srlR, Glucitol operon repressor in Escherichia coli

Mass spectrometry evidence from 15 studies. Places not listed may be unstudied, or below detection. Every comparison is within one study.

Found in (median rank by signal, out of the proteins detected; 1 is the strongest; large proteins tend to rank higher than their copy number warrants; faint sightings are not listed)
- cultured cells [no. 1300 of 2500 (13 studies, middle half 1100 to 1700)]
- cultured cells (Escherichia coli with Escherichia virus T7) [no. 1400 of 2700 (1 study)]
- biofilm [no. 1500 of 2400 (1 study)]

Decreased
- aerobic vs anaerobic growth, wild type [Escherichia coli K-12 MG1655 cells grown in MOPS glucose minimal medium]: 1.7× (n=3)